Title: Drosophila melanogaster BuGZ (Bub3 interacting GLEBS and zinc finger domain protein, isoform F)

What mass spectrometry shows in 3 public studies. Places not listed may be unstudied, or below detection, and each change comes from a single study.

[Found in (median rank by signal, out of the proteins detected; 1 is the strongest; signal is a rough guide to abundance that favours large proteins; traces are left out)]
* testis | #3600 of 5700 (1 study)

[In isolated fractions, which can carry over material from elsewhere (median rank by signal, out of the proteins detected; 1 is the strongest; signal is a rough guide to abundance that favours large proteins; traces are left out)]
* embryo, nucleus | #970 of 3600 (1 study)

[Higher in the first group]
* P. entomophila infection (6 h) vs uninfected [dissected guts of adult male Drosophila melanogaster]: 2x (n=5)
* P. entomophila infection (16 h) vs uninfected [dissected guts of adult male Drosophila melanogaster]: 2.7x (n=5)
* P. entomophila infection (16 h) vs uninfected [dissected guts of adult female Drosophila melanogaster]: 4.8x (n=5)